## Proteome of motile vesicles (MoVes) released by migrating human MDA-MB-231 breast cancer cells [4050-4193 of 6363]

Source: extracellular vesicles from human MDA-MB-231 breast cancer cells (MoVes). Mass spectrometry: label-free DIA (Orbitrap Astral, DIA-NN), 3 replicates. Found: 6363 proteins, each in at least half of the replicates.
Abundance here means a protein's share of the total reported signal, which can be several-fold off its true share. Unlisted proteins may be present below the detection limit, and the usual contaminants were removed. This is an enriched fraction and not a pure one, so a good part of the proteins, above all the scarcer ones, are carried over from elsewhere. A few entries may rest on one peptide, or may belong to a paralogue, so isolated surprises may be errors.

{"Rank": 4050, "Gene": "BTF3", "Protein name": "Transcription factor BTF3", "Share (ppm)": 12, "Detected in": "3/3", "Annotated in": "cytoplasm and nucleus"}
{"Rank": 4051, "Gene": "ATG7", "Protein name": "Ubiquitin-like modifier-activating enzyme ATG7", "Share (ppm)": 12, "Detected in": "3/3", "Annotated in": "cytoplasm and preautophagosomal structure"}
{"Rank": 4052, "Gene": "SAA2", "Protein name": "Serum amyloid A-2 protein", "Share (ppm)": 12, "Detected in": "3/3", "Annotated in": "secreted"}
{"Rank": 4053, "Gene": "XRCC4", "Protein name": "DNA repair protein XRCC4", "Share (ppm)": 12, "Detected in": "3/3", "Annotated in": "nucleus and chromosome"}
{"Rank": 4054, "Gene": "TTL", "Protein name": "Tubulin--tyrosine ligase", "Share (ppm)": 12, "Detected in": "3/3", "Annotated in": ""}
{"Rank": 4055, "Gene": "SDAD1", "Protein name": "Protein SDA1 homolog", "Share (ppm)": 12, "Detected in": "3/3", "Annotated in": "nucleus and nucleolus"}
{"Rank": 4056, "Gene": "CSGALNACT2", "Protein name": "Chondroitin sulfate N-acetylgalactosaminyltransferase 2", "Share (ppm)": 12, "Detected in": "3/3", "Annotated in": "Golgi"}
{"Rank": 4057, "Gene": "USP9Y", "Protein name": "Ubiquitin carboxyl-terminal hydrolase 9Y", "Share (ppm)": 12, "Detected in": "3/3", "Annotated in": ""}
{"Rank": 4058, "Gene": "DDX49", "Protein name": "Probable ATP-dependent RNA helicase DDX49", "Share (ppm)": 12, "Detected in": "3/3", "Annotated in": "nucleus and nucleolus"}
{"Rank": 4059, "Gene": "SCAMP1", "Protein name": "Secretory carrier-associated membrane protein 1", "Share (ppm)": 12, "Detected in": "3/3", "Annotated in": "Golgi and recycling endosome membrane"}
{"Rank": 4060, "Gene": "WTAP", "Protein name": "Pre-mRNA-splicing regulator WTAP", "Share (ppm)": 12, "Detected in": "3/3", "Annotated in": "nucleus and nucleoplasm"}
{"Rank": 4061, "Gene": "GPX3", "Protein name": "Glutathione peroxidase 3", "Share (ppm)": 12, "Detected in": "3/3", "Annotated in": "secreted"}
{"Rank": 4062, "Gene": "TARDBP", "Protein name": "TAR DNA-binding protein 43", "Share (ppm)": 12, "Detected in": "3/3", "Annotated in": "nucleus and cytoplasm"}
{"Rank": 4063, "Gene": "STXBP5", "Protein name": "Syntaxin-binding protein 5", "Share (ppm)": 12, "Detected in": "3/3", "Annotated in": "cytoplasm and cell membrane"}
{"Rank": 4064, "Gene": "COL5A1", "Protein name": "Collagen alpha-1(V) chain", "Share (ppm)": 12, "Detected in": "3/3", "Annotated in": "secreted and extracellular space"}
{"Rank": 4065, "Gene": "SPANXD", "Protein name": "Sperm protein associated with the nucleus on the X chromosome D", "Share (ppm)": 12, "Detected in": "3/3", "Annotated in": "cytoplasm and nucleus"}
{"Rank": 4066, "Gene": "PALM2AKAP2", "Protein name": "PALM2-AKAP2 fusion protein", "Share (ppm)": 12, "Detected in": "3/3", "Annotated in": "apical cell membrane"}
{"Rank": 4067, "Gene": "SHTN1", "Protein name": "Shootin-1", "Share (ppm)": 12, "Detected in": "3/3", "Annotated in": "perikaryon and cell projection"}
{"Rank": 4068, "Gene": "KTN1", "Protein name": "Kinectin", "Share (ppm)": 12, "Detected in": "3/3", "Annotated in": "endoplasmic reticulum"}
{"Rank": 4069, "Gene": "CARMIL1", "Protein name": "F-actin-uncapping protein LRRC16A", "Share (ppm)": 12, "Detected in": "3/3", "Annotated in": "cytoplasm and cytoskeleton"}
{"Rank": 4070, "Gene": "LZTFL1", "Protein name": "Leucine zipper transcription factor-like protein 1", "Share (ppm)": 12, "Detected in": "3/3", "Annotated in": "cytoplasm"}
{"Rank": 4071, "Gene": "F2RL3", "Protein name": "Proteinase-activated receptor 4", "Share (ppm)": 12, "Detected in": "3/3", "Annotated in": "cell membrane"}
{"Rank": 4072, "Gene": "ZFYVE16", "Protein name": "Zinc finger FYVE domain-containing protein 16", "Share (ppm)": 12, "Detected in": "3/3", "Annotated in": "cytoplasm and early endosome membrane"}
{"Rank": 4073, "Gene": "SNRPE", "Protein name": "Small nuclear ribonucleoprotein E", "Share (ppm)": 12, "Detected in": "3/3", "Annotated in": "cytoplasm and cytosol"}
{"Rank": 4074, "Gene": "YTHDC2", "Protein name": "3'-5' RNA helicase YTHDC2", "Share (ppm)": 12, "Detected in": "3/3", "Annotated in": "cytoplasm and perinuclear region"}
{"Rank": 4075, "Gene": "KIAA1217", "Protein name": "Sickle tail protein homolog", "Share (ppm)": 12, "Detected in": "3/3", "Annotated in": "cytoplasm and cytoskeleton"}
{"Rank": 4076, "Gene": "CIB1", "Protein name": "Calcium and integrin-binding protein 1", "Share (ppm)": 12, "Detected in": "3/3", "Annotated in": "membrane and cell membrane"}
{"Rank": 4077, "Gene": "MBTPS1", "Protein name": "Membrane-bound transcription factor site-1 protease", "Share (ppm)": 12, "Detected in": "3/3", "Annotated in": "endoplasmic reticulum and Golgi"}
{"Rank": 4078, "Gene": "PTGR3", "Protein name": "Prostaglandin reductase 3", "Share (ppm)": 12, "Detected in": "3/3", "Annotated in": "peroxisome"}
{"Rank": 4079, "Gene": "IGBP1", "Protein name": "Immunoglobulin-binding protein 1", "Share (ppm)": 12, "Detected in": "3/3", "Annotated in": "cytoplasm"}
{"Rank": 4080, "Gene": "RBM39", "Protein name": "RNA-binding protein 39", "Share (ppm)": 12, "Detected in": "3/3", "Annotated in": "nucleus"}
{"Rank": 4081, "Gene": "KGD4", "Protein name": "Alpha-ketoglutarate dehydrogenase component 4", "Share (ppm)": 12, "Detected in": "3/3", "Annotated in": "mitochondrion"}
{"Rank": 4082, "Gene": "MCM2", "Protein name": "DNA replication licensing factor MCM2", "Share (ppm)": 12, "Detected in": "3/3", "Annotated in": "nucleus and chromosome"}
{"Rank": 4083, "Gene": "CSNK1G1", "Protein name": "Casein kinase I isoform gamma-1", "Share (ppm)": 12, "Detected in": "3/3", "Annotated in": "cytoplasm"}
{"Rank": 4084, "Gene": "MSH6", "Protein name": "DNA mismatch repair protein Msh6", "Share (ppm)": 12, "Detected in": "3/3", "Annotated in": "nucleus and chromosome"}
{"Rank": 4085, "Gene": "USE1", "Protein name": "Vesicle transport protein USE1", "Share (ppm)": 12, "Detected in": "3/3", "Annotated in": "endoplasmic reticulum"}
{"Rank": 4086, "Gene": "MCM4", "Protein name": "DNA replication licensing factor MCM4", "Share (ppm)": 12, "Detected in": "3/3", "Annotated in": "nucleus and chromosome"}
{"Rank": 4087, "Gene": "TTI2", "Protein name": "TELO2-interacting protein 2", "Share (ppm)": 12, "Detected in": "3/3", "Annotated in": ""}
{"Rank": 4088, "Gene": "BABAM1", "Protein name": "BRISC and BRCA1-A complex member 1", "Share (ppm)": 12, "Detected in": "3/3", "Annotated in": "cytoplasm and nucleus"}
{"Rank": 4089, "Gene": "NCCRP1", "Protein name": "F-box only protein 50", "Share (ppm)": 12, "Detected in": "3/3", "Annotated in": "cytoplasm"}
{"Rank": 4090, "Gene": "METTL26", "Protein name": "Methyltransferase-like 26", "Share (ppm)": 12, "Detected in": "3/3", "Annotated in": ""}
{"Rank": 4091, "Gene": "EVI2A", "Protein name": "Protein EVI2A", "Share (ppm)": 12, "Detected in": "3/3", "Annotated in": "membrane"}
{"Rank": 4092, "Gene": "ERI1", "Protein name": "3'-5' exoribonuclease 1", "Share (ppm)": 12, "Detected in": "3/3", "Annotated in": "cytoplasm and nucleus"}
{"Rank": 4093, "Gene": "PXK", "Protein name": "PX domain-containing protein kinase-like protein", "Share (ppm)": 12, "Detected in": "3/3", "Annotated in": "cytoplasm and cell membrane"}
{"Rank": 4094, "Gene": "METAP2", "Protein name": "Methionine aminopeptidase 2", "Share (ppm)": 12, "Detected in": "3/3", "Annotated in": "cytoplasm"}
{"Rank": 4095, "Gene": "PLAAT3", "Protein name": "Phospholipase A and acyltransferase 3", "Share (ppm)": 12, "Detected in": "3/3", "Annotated in": "cell membrane and cytoplasm"}
{"Rank": 4096, "Gene": "PARP12", "Protein name": "Protein mono-ADP-ribosyltransferase PARP12", "Share (ppm)": 12, "Detected in": "3/3", "Annotated in": "nucleus and Golgi"}
{"Rank": 4097, "Gene": "BECN1", "Protein name": "Beclin-1", "Share (ppm)": 12, "Detected in": "3/3", "Annotated in": "cytoplasm and Golgi"}
{"Rank": 4098, "Gene": "PEX2", "Protein name": "Peroxisome biogenesis factor 2", "Share (ppm)": 12, "Detected in": "3/3", "Annotated in": "peroxisome"}
{"Rank": 4099, "Gene": "TMEM69", "Protein name": "Transmembrane protein 69", "Share (ppm)": 12, "Detected in": "3/3", "Annotated in": "membrane"}
{"Rank": 4100, "Gene": "CNBP", "Protein name": "CCHC-type zinc finger nucleic acid binding protein", "Share (ppm)": 12, "Detected in": "3/3", "Annotated in": "nucleus and cytoplasm"}
{"Rank": 4101, "Gene": "BCL10", "Protein name": "B-cell lymphoma/leukemia 10", "Share (ppm)": 12, "Detected in": "3/3", "Annotated in": "cytoplasm and perinuclear region"}
{"Rank": 4102, "Gene": "FER", "Protein name": "Tyrosine-protein kinase Fer", "Share (ppm)": 12, "Detected in": "3/3", "Annotated in": "cytoplasm and cytoskeleton"}
{"Rank": 4103, "Gene": "BUB1B", "Protein name": "Mitotic checkpoint serine/threonine-protein kinase BUB1 beta", "Share (ppm)": 12, "Detected in": "3/3", "Annotated in": "cytoplasm and nucleus"}
{"Rank": 4104, "Gene": "POLE", "Protein name": "DNA polymerase epsilon catalytic subunit A", "Share (ppm)": 12, "Detected in": "3/3", "Annotated in": "nucleus"}
{"Rank": 4105, "Gene": "AMACR", "Protein name": "Alpha-methylacyl-CoA racemase", "Share (ppm)": 12, "Detected in": "3/3", "Annotated in": "peroxisome and mitochondrion"}
{"Rank": 4106, "Gene": "SLC35B4", "Protein name": "Nucleotide sugar transporter SLC35B4", "Share (ppm)": 12, "Detected in": "3/3", "Annotated in": "endoplasmic reticulum"}
{"Rank": 4107, "Gene": "UCHL3", "Protein name": "Ubiquitin carboxyl-terminal hydrolase isozyme L3", "Share (ppm)": 12, "Detected in": "3/3", "Annotated in": "cytoplasm"}
{"Rank": 4108, "Gene": "MVK", "Protein name": "Mevalonate kinase", "Share (ppm)": 12, "Detected in": "3/3", "Annotated in": "cytoplasm and peroxisome"}
{"Rank": 4109, "Gene": "HKDC1", "Protein name": "Hexokinase HKDC1", "Share (ppm)": 12, "Detected in": "3/3", "Annotated in": "cytoplasm and mitochondrion"}
{"Rank": 4110, "Gene": "NBAS", "Protein name": "NBAS subunit of NRZ tethering complex", "Share (ppm)": 12, "Detected in": "3/3", "Annotated in": "cytoplasm and endoplasmic reticulum"}
{"Rank": 4111, "Gene": "CTDSP2", "Protein name": "Carboxy-terminal domain RNA polymerase II polypeptide A small phosphatase 2", "Share (ppm)": 12, "Detected in": "3/3", "Annotated in": "nucleus"}
{"Rank": 4112, "Gene": "USP47", "Protein name": "Ubiquitin carboxyl-terminal hydrolase 47", "Share (ppm)": 12, "Detected in": "3/3", "Annotated in": "cytoplasm"}
{"Rank": 4113, "Gene": "REPS1", "Protein name": "RalBP1-associated Eps domain-containing protein 1", "Share (ppm)": 12, "Detected in": "3/3", "Annotated in": "membrane and clathrin-coated pit"}
{"Rank": 4114, "Gene": "CLINT1", "Protein name": "Clathrin interactor 1", "Share (ppm)": 12, "Detected in": "3/3", "Annotated in": "cytoplasm and perinuclear region"}
{"Rank": 4115, "Gene": "ARFIP2", "Protein name": "Arfaptin-2", "Share (ppm)": 12, "Detected in": "3/3", "Annotated in": "Golgi"}
{"Rank": 4116, "Gene": "DISP2", "Protein name": "Protein dispatched homolog 2", "Share (ppm)": 12, "Detected in": "3/3", "Annotated in": "membrane"}
{"Rank": 4117, "Gene": "OSGEP", "Protein name": "tRNA N6-adenosine threonylcarbamoyltransferase", "Share (ppm)": 12, "Detected in": "3/3", "Annotated in": "cytoplasm and nucleus"}
{"Rank": 4118, "Gene": "LAS1L", "Protein name": "Ribosomal biogenesis protein LAS1L", "Share (ppm)": 12, "Detected in": "3/3", "Annotated in": "nucleus and nucleolus"}
{"Rank": 4119, "Gene": "MAP3K2", "Protein name": "Mitogen-activated protein kinase kinase kinase 2", "Share (ppm)": 12, "Detected in": "3/3", "Annotated in": "cytoplasm and nucleus"}
{"Rank": 4120, "Gene": "SRSF2", "Protein name": "Serine/arginine-rich splicing factor 2", "Share (ppm)": 12, "Detected in": "3/3", "Annotated in": "nucleus and nucleoplasm"}
{"Rank": 4121, "Gene": "CEBPZOS", "Protein name": "Protein CEBPZOS", "Share (ppm)": 12, "Detected in": "3/3", "Annotated in": "mitochondrion"}
{"Rank": 4122, "Gene": "ASCC2", "Protein name": "Activating signal cointegrator 1 complex subunit 2", "Share (ppm)": 12, "Detected in": "3/3", "Annotated in": "nucleus"}
{"Rank": 4123, "Gene": "CDC34", "Protein name": "Ubiquitin-conjugating enzyme E2 R1", "Share (ppm)": 12, "Detected in": "3/3", "Annotated in": "cytoplasm and nucleus"}
{"Rank": 4124, "Gene": "SMCHD1", "Protein name": "Structural maintenance of chromosomes flexible hinge domain-containing protein 1", "Share (ppm)": 12, "Detected in": "3/3", "Annotated in": "chromosome"}
{"Rank": 4125, "Gene": "CCDC6", "Protein name": "Coiled-coil domain-containing protein 6", "Share (ppm)": 12, "Detected in": "3/3", "Annotated in": "cytoplasm and cytoskeleton"}
{"Rank": 4126, "Gene": "SNRNP70", "Protein name": "U1 small nuclear ribonucleoprotein 70 kDa", "Share (ppm)": 12, "Detected in": "3/3", "Annotated in": "nucleus and nucleoplasm"}
{"Rank": 4127, "Gene": "EIF4B", "Protein name": "Eukaryotic translation initiation factor 4B", "Share (ppm)": 12, "Detected in": "3/3", "Annotated in": ""}
{"Rank": 4128, "Gene": "KIF13B", "Protein name": "Kinesin-like protein KIF13B", "Share (ppm)": 12, "Detected in": "3/3", "Annotated in": "cytoplasm and cytoskeleton"}
{"Rank": 4129, "Gene": "ASAP3", "Protein name": "Arf-GAP with SH3 domain, ANK repeat and PH domain-containing protein 3", "Share (ppm)": 12, "Detected in": "3/3", "Annotated in": "cytoplasm"}
{"Rank": 4130, "Gene": "HMGB3", "Protein name": "High mobility group protein B3", "Share (ppm)": 12, "Detected in": "3/3", "Annotated in": "nucleus and chromosome"}
{"Rank": 4131, "Gene": "VPS16", "Protein name": "Vacuolar protein sorting-associated protein 16 homolog", "Share (ppm)": 12, "Detected in": "3/3", "Annotated in": "late endosome membrane and lysosome"}
{"Rank": 4132, "Gene": "BAG5", "Protein name": "BAG family molecular chaperone regulator 5", "Share (ppm)": 12, "Detected in": "3/3", "Annotated in": ""}
{"Rank": 4133, "Gene": "EIF1AY", "Protein name": "Eukaryotic translation initiation factor 1A, Y-chromosomal", "Share (ppm)": 12, "Detected in": "3/3", "Annotated in": "cytoplasm"}
{"Rank": 4134, "Gene": "PGAP1", "Protein name": "GPI inositol-deacylase", "Share (ppm)": 12, "Detected in": "3/3", "Annotated in": "endoplasmic reticulum"}
{"Rank": 4135, "Gene": "WDFY3", "Protein name": "WD repeat and FYVE domain-containing protein 3", "Share (ppm)": 12, "Detected in": "3/3", "Annotated in": "nucleus and cytoplasm"}
{"Rank": 4136, "Gene": "EIF2AK2", "Protein name": "Interferon-induced, double-stranded RNA-activated protein kinase", "Share (ppm)": 12, "Detected in": "3/3", "Annotated in": "cytoplasm and nucleus"}
{"Rank": 4137, "Gene": "UBL4A", "Protein name": "Ubiquitin-like protein 4A", "Share (ppm)": 12, "Detected in": "3/3", "Annotated in": "cytoplasm and cytosol"}
{"Rank": 4138, "Gene": "ARHGAP32", "Protein name": "Rho GTPase-activating protein 32", "Share (ppm)": 12, "Detected in": "3/3", "Annotated in": "postsynaptic density and cell projection"}
{"Rank": 4139, "Gene": "GABARAP", "Protein name": "Gamma-aminobutyric acid receptor-associated protein", "Share (ppm)": 12, "Detected in": "3/3", "Annotated in": "cytoplasmic vesicle and autophagosome membrane"}
{"Rank": 4140, "Gene": "DNLZ", "Protein name": "DNL-type zinc finger protein", "Share (ppm)": 12, "Detected in": "3/3", "Annotated in": "mitochondrion"}
{"Rank": 4141, "Gene": "SETD9", "Protein name": "SET domain-containing protein 9", "Share (ppm)": 12, "Detected in": "3/3", "Annotated in": ""}
{"Rank": 4142, "Gene": "CRYZL1", "Protein name": "Quinone oxidoreductase-like protein 1", "Share (ppm)": 12, "Detected in": "3/3", "Annotated in": "early endosome"}
{"Rank": 4143, "Gene": "CD302", "Protein name": "CD302 antigen", "Share (ppm)": 12, "Detected in": "3/3", "Annotated in": "membrane and cell projection"}
{"Rank": 4144, "Gene": "CTSF", "Protein name": "Cathepsin F", "Share (ppm)": 12, "Detected in": "3/3", "Annotated in": "lysosome"}
{"Rank": 4145, "Gene": "DDX21", "Protein name": "Nucleolar RNA helicase 2", "Share (ppm)": 12, "Detected in": "3/3", "Annotated in": "nucleus and nucleolus"}
{"Rank": 4146, "Gene": "NUB1", "Protein name": "NEDD8 ultimate buster 1", "Share (ppm)": 12, "Detected in": "3/3", "Annotated in": "nucleus"}
{"Rank": 4147, "Gene": "EIF2AK3", "Protein name": "Eukaryotic translation initiation factor 2-alpha kinase 3", "Share (ppm)": 12, "Detected in": "3/3", "Annotated in": "endoplasmic reticulum"}
{"Rank": 4148, "Gene": "UBR1", "Protein name": "E3 ubiquitin-protein ligase UBR1", "Share (ppm)": 12, "Detected in": "3/3", "Annotated in": "cytoplasm and cytosol"}
{"Rank": 4149, "Gene": "ARHGEF40", "Protein name": "Rho guanine nucleotide exchange factor 40", "Share (ppm)": 12, "Detected in": "3/3", "Annotated in": "cytoplasm"}
{"Rank": 4150, "Gene": "SDSL", "Protein name": "Serine dehydratase-like", "Share (ppm)": 12, "Detected in": "3/3", "Annotated in": ""}
{"Rank": 4151, "Gene": "ARV1", "Protein name": "Protein ARV1", "Share (ppm)": 12, "Detected in": "3/3", "Annotated in": "endoplasmic reticulum"}
{"Rank": 4152, "Gene": "GAR1", "Protein name": "H/ACA ribonucleoprotein complex subunit 1", "Share (ppm)": 12, "Detected in": "3/3", "Annotated in": "nucleus and nucleolus"}
{"Rank": 4153, "Gene": "NLGN2", "Protein name": "Neuroligin-2", "Share (ppm)": 12, "Detected in": "3/3", "Annotated in": "cell membrane and postsynaptic cell membrane"}
{"Rank": 4154, "Gene": "BNIP2", "Protein name": "BCL2/adenovirus E1B 19 kDa protein-interacting protein 2", "Share (ppm)": 12, "Detected in": "3/3", "Annotated in": "cytoplasm and perinuclear region"}
{"Rank": 4155, "Gene": "MTX1", "Protein name": "Metaxin-1", "Share (ppm)": 12, "Detected in": "3/3", "Annotated in": "membrane and mitochondrion"}
{"Rank": 4156, "Gene": "PLEKHB2", "Protein name": "Pleckstrin homology domain-containing family B member 2", "Share (ppm)": 12, "Detected in": "3/3", "Annotated in": "recycling endosome membrane"}
{"Rank": 4157, "Gene": "FARP2", "Protein name": "FERM, ARHGEF and pleckstrin domain-containing protein 2", "Share (ppm)": 12, "Detected in": "3/3", "Annotated in": ""}
{"Rank": 4158, "Gene": "ANAPC1", "Protein name": "Anaphase-promoting complex subunit 1", "Share (ppm)": 12, "Detected in": "3/3", "Annotated in": ""}
{"Rank": 4159, "Gene": "TRIM14", "Protein name": "Tripartite motif-containing protein 14", "Share (ppm)": 12, "Detected in": "3/3", "Annotated in": "mitochondrion and cytoplasmic vesicle"}
{"Rank": 4160, "Gene": "FGFR1", "Protein name": "Fibroblast growth factor receptor 1", "Share (ppm)": 12, "Detected in": "3/3", "Annotated in": "cell membrane and nucleus"}
{"Rank": 4161, "Gene": "P4HTM", "Protein name": "Transmembrane prolyl 4-hydroxylase", "Share (ppm)": 12, "Detected in": "3/3", "Annotated in": "endoplasmic reticulum"}
{"Rank": 4162, "Gene": "CHRAC1", "Protein name": "Chromatin accessibility complex protein 1", "Share (ppm)": 12, "Detected in": "3/3", "Annotated in": "nucleus"}
{"Rank": 4163, "Gene": "CYP2U1", "Protein name": "Cytochrome P450 2U1", "Share (ppm)": 12, "Detected in": "3/3", "Annotated in": "endoplasmic reticulum and microsome membrane"}
{"Rank": 4164, "Gene": "MTAP", "Protein name": "S-methyl-5'-thioadenosine phosphorylase", "Share (ppm)": 12, "Detected in": "3/3", "Annotated in": "cytoplasm and nucleus"}
{"Rank": 4165, "Gene": "PLCD1", "Protein name": "1-phosphatidylinositol 4,5-bisphosphate phosphodiesterase delta-1", "Share (ppm)": 12, "Detected in": "3/3", "Annotated in": ""}
{"Rank": 4166, "Gene": "FHL2", "Protein name": "Four and a half LIM domains protein 2", "Share (ppm)": 12, "Detected in": "3/3", "Annotated in": "cytoplasm and nucleus"}
{"Rank": 4167, "Gene": "PIK3C2A", "Protein name": "Phosphatidylinositol 4-phosphate 3-kinase C2 domain-containing subunit alpha", "Share (ppm)": 12, "Detected in": "3/3", "Annotated in": "cell membrane and cytoplasmic vesicle"}
{"Rank": 4168, "Gene": "GAS2L1", "Protein name": "GAS2-like protein 1", "Share (ppm)": 12, "Detected in": "3/3", "Annotated in": "cytoplasm and cytoskeleton"}
{"Rank": 4169, "Gene": "SNRPF", "Protein name": "Small nuclear ribonucleoprotein F", "Share (ppm)": 12, "Detected in": "3/3", "Annotated in": "cytoplasm and cytosol"}
{"Rank": 4170, "Gene": "ANAPC7", "Protein name": "Anaphase-promoting complex subunit 7", "Share (ppm)": 12, "Detected in": "3/3", "Annotated in": "cytoplasm and cytoskeleton"}
{"Rank": 4171, "Gene": "FLCN", "Protein name": "Folliculin", "Share (ppm)": 12, "Detected in": "3/3", "Annotated in": "lysosome and cytoplasm"}
{"Rank": 4172, "Gene": "LGALS7", "Protein name": "Galectin-7", "Share (ppm)": 12, "Detected in": "3/3", "Annotated in": "cytoplasm and nucleus"}
{"Rank": 4173, "Gene": "DDX20", "Protein name": "Probable ATP-dependent RNA helicase DDX20", "Share (ppm)": 12, "Detected in": "3/3", "Annotated in": "cytoplasm and nucleus"}
{"Rank": 4174, "Gene": "VPS51", "Protein name": "Vacuolar protein sorting-associated protein 51 homolog", "Share (ppm)": 12, "Detected in": "3/3", "Annotated in": "Golgi and recycling endosome"}
{"Rank": 4175, "Gene": "MID1", "Protein name": "E3 ubiquitin-protein ligase Midline-1", "Share (ppm)": 12, "Detected in": "3/3", "Annotated in": "cytoplasm and cytoskeleton"}
{"Rank": 4176, "Gene": "STAM2", "Protein name": "Signal transducing adapter molecule 2", "Share (ppm)": 12, "Detected in": "3/3", "Annotated in": "cytoplasm and early endosome membrane"}
{"Rank": 4177, "Gene": "HNRNPF", "Protein name": "Heterogeneous nuclear ribonucleoprotein F", "Share (ppm)": 12, "Detected in": "3/3", "Annotated in": "nucleus and nucleoplasm"}
{"Rank": 4178, "Gene": "NUDT16L1", "Protein name": "Tudor-interacting repair regulator protein", "Share (ppm)": 12, "Detected in": "3/3", "Annotated in": "nucleus"}
{"Rank": 4179, "Gene": "MYH6", "Protein name": "Myosin-6", "Share (ppm)": 12, "Detected in": "2/3", "Annotated in": "cytoplasm and myofibril"}
{"Rank": 4180, "Gene": "SPAST", "Protein name": "Spastin", "Share (ppm)": 11, "Detected in": "3/3", "Annotated in": "membrane and endoplasmic reticulum"}
{"Rank": 4181, "Gene": "WDR20", "Protein name": "WD repeat-containing protein 20", "Share (ppm)": 11, "Detected in": "3/3", "Annotated in": "cytoplasm and nucleus"}
{"Rank": 4182, "Gene": "RAD21", "Protein name": "Double-strand-break repair protein rad21 homolog", "Share (ppm)": 11, "Detected in": "3/3", "Annotated in": "nucleus and chromosome"}
{"Rank": 4183, "Gene": "S100A16", "Protein name": "Protein S100-A16", "Share (ppm)": 11, "Detected in": "3/3", "Annotated in": "nucleus and nucleolus"}
{"Rank": 4184, "Gene": "OCRL", "Protein name": "Inositol polyphosphate 5-phosphatase OCRL", "Share (ppm)": 11, "Detected in": "3/3", "Annotated in": "cytoplasmic vesicle and phagosome membrane"}
{"Rank": 4185, "Gene": "MYO5C", "Protein name": "Unconventional myosin-Vc", "Share (ppm)": 11, "Detected in": "3/3", "Annotated in": ""}
{"Rank": 4186, "Gene": "EEFSEC", "Protein name": "Selenocysteine-specific elongation factor", "Share (ppm)": 11, "Detected in": "3/3", "Annotated in": "cytoplasm and nucleus"}
{"Rank": 4187, "Gene": "UBE4B", "Protein name": "Ubiquitin conjugation factor E4 B", "Share (ppm)": 11, "Detected in": "3/3", "Annotated in": "cytoplasm and nucleus"}
{"Rank": 4188, "Gene": "NADSYN1", "Protein name": "Glutamine-dependent NAD(+) synthetase", "Share (ppm)": 11, "Detected in": "3/3", "Annotated in": ""}
{"Rank": 4189, "Gene": "SLC35E1", "Protein name": "Solute carrier family 35 member E1", "Share (ppm)": 11, "Detected in": "3/3", "Annotated in": "membrane"}
{"Rank": 4190, "Gene": "IFNGR1", "Protein name": "Interferon gamma receptor 1", "Share (ppm)": 11, "Detected in": "3/3", "Annotated in": "cell membrane"}
{"Rank": 4191, "Gene": "PLXNB1", "Protein name": "Plexin-B1", "Share (ppm)": 11, "Detected in": "3/3", "Annotated in": "cell membrane and secreted"}
{"Rank": 4192, "Gene": "RBMX", "Protein name": "RNA-binding motif protein, X chromosome", "Share (ppm)": 11, "Detected in": "3/3", "Annotated in": "nucleus"}
{"Rank": 4193, "Gene": "MFSD12", "Protein name": "Major facilitator superfamily domain-containing protein 12", "Share (ppm)": 11, "Detected in": "3/3", "Annotated in": "melanosome membrane and lysosome"}